## BGLU40, Beta-glucosidase 40 in Arabidopsis thaliana

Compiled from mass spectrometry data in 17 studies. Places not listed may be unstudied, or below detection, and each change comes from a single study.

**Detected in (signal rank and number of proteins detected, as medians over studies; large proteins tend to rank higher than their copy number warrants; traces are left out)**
• seed — rank 1100 of 7800 (1 study)
• whole plant — rank 2300 of 7300 (2 studies, 1700 to 2800)
• leaf epidermis — rank 1900 of 3700 (1 study)
• rosette — rank 2400 of 4600 (2 studies, 2100 to 2700)
• shoot — rank 3000 of 6000 (3 studies, 1700 to 3600)
• seedling — rank 3100 of 5700 (6 studies, 2600 to 3800)
• leaf epidermis (Arabidopsis thaliana with Fusarium graminearum) — rank 2500 of 3600 (1 study)

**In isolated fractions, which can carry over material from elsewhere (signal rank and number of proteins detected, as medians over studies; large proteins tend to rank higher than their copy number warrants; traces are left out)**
• leaf, apoplastic fluid — rank 270 of 1300 (1 study)

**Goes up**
• seeds of Arabidopsis thaliana accession Cvi-0 vs seeds of Arabidopsis thaliana accession Col-0 | Cvi-0 vs Col-0, imbibed seeds, monosomal fraction | 2-fold (n=3)

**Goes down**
• whole seedlings of Arabidopsis thaliana Col-0 grown 3 days in the dark | 96 h white light vs 0 h (etiolated) | 4.2-fold (n=3)